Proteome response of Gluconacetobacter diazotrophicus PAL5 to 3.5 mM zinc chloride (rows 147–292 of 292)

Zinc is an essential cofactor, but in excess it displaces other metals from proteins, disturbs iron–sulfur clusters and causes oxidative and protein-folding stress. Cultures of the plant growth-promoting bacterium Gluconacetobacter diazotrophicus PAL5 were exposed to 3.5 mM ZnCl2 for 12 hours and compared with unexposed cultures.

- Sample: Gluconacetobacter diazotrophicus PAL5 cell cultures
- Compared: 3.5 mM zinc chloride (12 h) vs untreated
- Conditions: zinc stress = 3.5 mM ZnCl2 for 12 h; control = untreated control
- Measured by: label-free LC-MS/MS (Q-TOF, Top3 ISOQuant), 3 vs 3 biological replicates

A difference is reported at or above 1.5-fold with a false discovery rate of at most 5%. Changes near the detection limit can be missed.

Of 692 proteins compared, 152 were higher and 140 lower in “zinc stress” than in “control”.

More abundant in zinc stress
- tktA, Transketolase [A9H317] | 2.1x, q=0.002
- prs, Ribose-phosphate pyrophosphokinase [A9HBZ3] | 2x, q=0.002
- sucC, Dihydrolipoyl dehydrogenase [A9HFH1] | 2x, q=0.002
- dxr, 1-deoxy-D-xylulose 5-phosphate reductoisomerase [A9HKV5] | 2x, q=0.0005
- argH, Argininosuccinate lyase [A9HRH6] | 2x, q=0.009
- guaA, GMP synthase [glutamine-hydrolyzing] [A9H085] | 2x, q=0.0005
- glyrs, Glycine--tRNA ligase beta subunit [A9HM86] | 2x, q=0.003
- htpG, Chaperone protein HtpG [A9HLJ9] | 2x, q=0.001
- gatB, Aspartyl/glutamyl-tRNA(Asn/Gln) amidotransferase subunit B [A9HRI7] | 2x, q=0.001
- lolD, Lipoprotein-releasing system ATP-binding protein LolD [A9HRR2] | 2x, q=0.01
- GDI0948, Beta-lactamase-like protein [A9HC31] | 2x, q=0.004
- map, Methionine aminopeptidase [A9H4B0] | 1.9x, q=0.01
- GDI1991, Isocitrate dehydrogenase (NAD(+)) [A9HJQ1] | 1.9x, q=0.004
- tst, Elongation factor Ts [A9HRQ5] | 1.9x, q=0.002
- clpX, ATP-dependent Clp protease ATP-binding subunit ClpX [A9HRV3] | 1.9x, q=0.003
- lpdA, Dihydrolipoyl dehydrogenase [A9HJB6] | 1.9x, q=0.0008
- hisD, Histidinol dehydrogenase [A9HFM4] | 1.9x, q=0.0006
- rplJ, Large ribosomal subunit protein uL10 [A9H3S7] | 1.9x, q=0.0002
- metG, Methionine--tRNA ligase [A9HIA3] | 1.9x, q=0.004
- GDI2217, Ferredoxin--NADP reductase [A9HLF6] | 1.9x, q=0.002
- accC, Biotin carboxylase protein [A9HEX0] | 1.9x, q=0.003
- GDI2834, Putative sulfotransferase [A9HQQ2] | 1.9x, q=0.008
- GDI0522, Alpha/beta hydrolase fold [A9H7Y7] | 1.9x, q=0.005
- GDI1696, Putative flagellar hook-associated protein [A9HHI4] | 1.9x, q=0.02
- mreB, Putative rod shape-determining protein mreB [A9HM98] | 1.9x, q=0.005
- fucI, L-fucose isomerase [A9HPK3] | 1.9x, q=0.008
- dnaK, Chaperone protein DnaK [A9HEA3] | 1.9x, q=0.0009
- ilvC, Ketol-acid reductoisomerase (NADP(+)) [A9GZJ4] | 1.9x, q=0.0006
- fdxA, Ferredoxin [A9HJZ0] | 1.9x, q=0.001
- ychF, Ribosome-binding ATPase YchF [A9HC06] | 1.8x, q=0.01
- ispA, Geranyltranstransferase [A9HIR3] | 1.8x, q=0.001
- ssb, Single-stranded DNA-binding protein [A9HM62] | 1.8x, q=0.02
- dxs, 1-deoxy-D-xylulose-5-phosphate synthase [A9HIR0] | 1.8x, q=0.0005
- nouF, NADH-quinone oxidoreductase subunit F [A9HRT4] | 1.8x, q=0.007
- purE, N5-carboxyaminoimidazole ribonucleotide mutase [A9HHQ7] | 1.8x, q=0.0004
- metE, 5-methyltetrahydropteroyltriglutamate--homocysteine methyltransferase [A9HNX4] | 1.8x, q=0.008
- queF, NADPH-dependent 7-cyano-7-deazaguanine reductase [A9H9B4] | 1.8x, q=0.001
- GDI3434, Conserved protein [A9H3Z0] | 1.8x, q=0.005
- GDI1034, Aminotransferase [A9HCQ6] | 1.8x, q=0.0004
- GDI2298, Putative oxidoreductase [A9HM21] | 1.8x, q=0.001
- BFR, Bacterioferritin [A9H7G6] | 1.8x, q=0.02
- ftsH, ATP-dependent zinc metalloprotease FtsH [A9HB14] | 1.8x, q=0.006
- GDI3261, Conserved protein [A9H137] | 1.8x, q=0.04
- GDI0864, Putative toluene tolerance [A9HBF1] | 1.8x, q=0.03
- recA, Protein RecA [A9HM16] | 1.8x, q=0.002
- GDI1414, Putative ATPase [A9HFG1] | 1.7x, q=0.01
- GDI0718, Fe-S protein, radical SAM family [A9HA97] | 1.7x, q=0.001
- minD, Site-determining protein [A9HLY3] | 1.7x, q=0.01
- hslU, ATP-dependent protease ATPase subunit HslU [A9H199] | 1.7x, q=0.002
- nifU, Putative nitrogen fixation protein [A9HFA7] | 1.7x, q=0.0006
- GDI0701, Conserved protein [A9H9B9] | 1.7x, q=0.02
- hemH, Ferrochelatase [A9HEQ4] | 1.7x, q=0.01
- sdhA, Succinate dehydrogenase flavoprotein subunit [A9HFD7] | 1.7x, q=0.0009
- purF, Amidophosphoribosyltransferase [A9H4K2] | 1.6x, q=0.002
- groS, 10 kDa chaperonin [A9HK46] | 1.6x, q=0.04
- GDI2257, Putative phosphoserine aminotransferase [A9HLQ7] | 1.6x, q=0.005
- GDI3341, Putative threonine dehydratase catabolic [A9H381] | 1.6x, q=0.002
- rmlA, Glucose-1-phosphate thymidylyltransferase [A9HH12] | 1.6x, q=0.02
- kdsA, 2-dehydro-3-deoxyphosphooctonate aldolase [A9HJ79] | 1.6x, q=0.002
- phoU, Phosphate-specific transport system accessory protein PhoU [A9HS74] | 1.6x, q=0.01
- exoN, UTP--glucose-1-phosphate uridylyltransferase [A9HJ15] | 1.6x, q=0.003
- pheT, Phenylalanine--tRNA ligase beta subunit [A9H165] | 1.6x, q=0.003
- rpsA, 30S ribosomal protein S1 [A9H459] | 1.6x, q=0.001
- gcvT, Glycine cleavage system aminomethyltransferase T [A9HM51] | 1.6x, q=0.002
- GDI2701, Putative serine-pyruvate aminotransferase [A9HPX2] | 1.6x, q=0.03
- ndk, Nucleoside diphosphate kinase [A9HJV3] | 1.6x, q=0.02
- glnA, Glutamine synthetase [A9H7Z5] | 1.6x, q=0.02
- GDI1962, Glutaredoxin [A9HJG8] | 1.6x, q=0.0006
- GDI1836, Acetyl-CoA hydrolase [A9HIK2] | 1.5x, q=0.002
- rpoA, DNA-directed RNA polymerase subunit alpha [A9H3I9] | 1.5x, q=0.003
- hemE, Uroporphyrinogen decarboxylase [A9HDX7] | 1.5x, q=0.003
- purB, Adenylosuccinate lyase [A9HJE7] | 1.5x, q=0.008
- hslO, 33 kDa chaperonin [A9HFT1] | 1.5x, q=0.004
- eno, Enolase [A9HJ75] | 1.5x, q=0.003
- pstB, Phosphate import ATP-binding protein PstB [A9H9W2] | 1.5x, q=0.01
- trxB, Thioredoxin reductase [A9H0A5] | 1.5x, q=0.02
- klb, Putative 2-amino-3-ketobutyrate coenzyme A ligase [A9HMR4] | 1.5x, q=0.01

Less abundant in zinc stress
- oprB, Porin [A9HPF6] | 2x, q=0.008
- GDI3715, TonB-dependent receptor [A9H7L9] | 1.9x, q=0.002
- rplX, Large ribosomal subunit protein uL24 [A9H3N1] | 1.9x, q=0.01
- rrmJ, Ribosomal RNA large subunit methyltransferase E [A9HIS5] | 1.9x, q=0.01
- GDI0740, Oxidoreductase [A9HAF3] | 1.9x, q=0.008
- GDI1250, Putative L-asparaginase II protein [A9HE73] | 1.9x, q=0.0005
- GDI2348, Putative amidohydrolase [A9HMC5] | 1.9x, q=0.0008
- lipB, Octanoyltransferase [A9HJ12] | 1.9x, q=0.0007
- sucD, Succinate--CoA ligase [A9HRF1] | 1.9x, q=0.001
- GDI1796, Putative rare lipoprotein A [A9HI92] | 1.9x, q=0.04
- GDI1291, Aspartyl-tRNA synthetase [A9HEH6] | 1.9x, q=0.004
- GDI3255, Carboxymethylenebutenolidase [A9H121] | 1.8x, q=0.001
- ggt, Gamma-glutamyltranspeptidase [A9HM18] | 1.8x, q=0.0005
- rnd, Putative ribonuclease D [A9HKL8] | 1.8x, q=0.0005
- GDI1430, Membrane dipeptidase [A9HFJ9] | 1.8x, q=0.0009
- GDI0874, PEBP family protein [A9HBI3] | 1.8x, q=0.0004
- GDI1931, Preprotein translocase, SecG subunit [A9HJ83] | 1.8x, q=0.008
- sufS, Cysteine desulfurase [A9HRY2] | 1.8x, q=0.0009
- rpsH, Small ribosomal subunit protein uS8 [A9H3M1] | 1.8x, q=0.0005
- GDI3508, Putative autotransporter protein [A9H4L1] | 1.8x, q=0.0007
- rpsI, 30S ribosomal protein S9 [A9H812] | 1.8x, q=0.001
- GDI0932, Uncharacterized protein [A9HBZ1] | 1.8x, q=0.0006
- GDI2118, Putative ABC transporter ATP-binding protein in rpoN region [A9HKM9] | 1.8x, q=0.0007
- rutF, Putative flavin reductase [A9HE57] | 1.8x, q=0.002
- ispE, 4-diphosphocytidyl-2-C-methyl-D-erythritol kinase [A9HAC0] | 1.8x, q=0.005
- GDI0785, Conserved protein [A9HAR7] | 1.8x, q=0.002
- argC, N-acetyl-gamma-glutamyl-phosphate reductase [A9HLR0] | 1.7x, q=0.0008
- GDI3881, Conjugal transfer protein [A9HSZ4] | 1.7x, q=0.001
- xylF, D-xylose ABC transporter, periplasmic substrate-binding protein [A9HNP0] | 1.7x, q=0.0008
- GDI1237, Putative tonB-dependent receptor [A9HE38] | 1.7x, q=0.0004
- ctrA, Putative polysaccharide export protein [A9HMV6] | 1.7x, q=0.0004
- truB, tRNA pseudouridine synthase B [A9HF26] | 1.7x, q=0.002
- GDI3361, Uncharacterized protein [A9H3D7] | 1.7x, q=0.02
- gpmB, Phosphoglycerate mutase [A9HBZ6] | 1.7x, q=0.008
- aldA, Aldehyde Dehydrogenase [A9H4V7] | 1.7x, q=0.0005
- xthA, Exodeoxyribonuclease III Xth [A9HIE6] | 1.7x, q=0.01
- GDI3766, Uncharacterized protein [A9H9H3] | 1.7x, q=0.005
- GDI2206, CRISPR-associated protein Cas5 family [A9HLC6] | 1.7x, q=0.01
- GDI3644, NHL repeat containing protein [A9H730] | 1.7x, q=0.002
- GDI1214, HAD-superfamily hydrolase, subfamily IA, variant 3 [A9HDX4] | 1.7x, q=0.01
- otsB, Trehalose 6-phosphate phosphatase [A9HBU3] | 1.7x, q=0.01
- rplC, Large ribosomal subunit protein uL3 [A9H3R5] | 1.6x, q=0.003
- GDI2194, NADP oxidoreductase coenzyme F420-dependent [A9HL93] | 1.6x, q=0.002
- moeB, Molybdopterin biosynthesis protein moeB [A9HEI1] | 1.6x, q=0.01
- nnrD, Bifunctional NAD(P)H-hydrate repair enzyme [A9HRW0] | 1.6x, q=0.004
- GDI2054, Carboxymethylenebutenolidase [A9HK54] | 1.6x, q=0.002
- GDI1303, Serine protease [A9HEK6] | 1.6x, q=0.0005
- bcp, Alkyl hydroperoxide reductase/ Thiol specific antioxidant/ Mal allergen [A9H3W7] | 1.6x, q=0.002
- tolR, Protein TolR [A9HAZ8] | 1.6x, q=0.01
- gloB, Hydroxyacylglutathione hydrolase [A9H1G0] | 1.6x, q=0.008
- GDI3368, Outer membrane protein [A9H3F7] | 1.6x, q=0.004
- lpxA, Acyl-[acyl-carrier-protein]--UDP-N-acetylglucosamine O-acyltransferase [A9HKU0] | 1.6x, q=0.001
- GDI1240, Putative Acetyl-CoA acetyltransferase (Acetoacetyl-CoA thiolase) [A9HE46] | 1.6x, q=0.01
- GDI0687, ABC-type transport auxiliary lipoprotein component domain-containing protein [A9H986] | 1.6x, q=0.01
- GDI1883, Conserved protein [A9HIX3] | 1.6x, q=0.009
- GDI0018, Nitrilase/cyanide hydratase [A9GZH7] | 1.6x, q=0.002
- GDI1212, Putative Aldose 1-epimerase [A9HDX0] | 1.6x, q=0.01
- tpiA, Triosephosphate isomerase [A9HJ86] | 1.6x, q=0.001
- GDI3142, Alcohol dehydrogenase GroES domain protein [A9H073] | 1.6x, q=0.004
- ydfG, NADP-dependent L-serine/L-allo-threonine dehydrogenase [A9H4E8] | 1.5x, q=0.002
- GDI2179, Transcriptional regulator, IclR family/regucalcin [A9HL52] | 1.5x, q=0.003
- hupB, Histone family protein DNA-binding protein [A9HP12] | 1.5x, q=0.003
- prfB, Peptide chain release factor 2 [A9HF65] | 1.5x, q=0.002
- GDI2059, Uncharacterized protein [A9HK68] | 1.5x, q=0.02
- rbsK, Ribokinase [A9H0C5] | 1.5x, q=0.01
- GDI0186, Zinc-type alcohol dehydrogenase-like protein [A9H2A8] | 1.5x, q=0.005
- GDI2077, Glutathione peroxidase [A9HKB6] | 1.5x, q=0.02
- GDI0283, Conserved protein [A9H314] | 1.5x, q=0.008
- GDI0259, Putative NAD dependent epimerase [A9H2U3] | 1.5x, q=0.009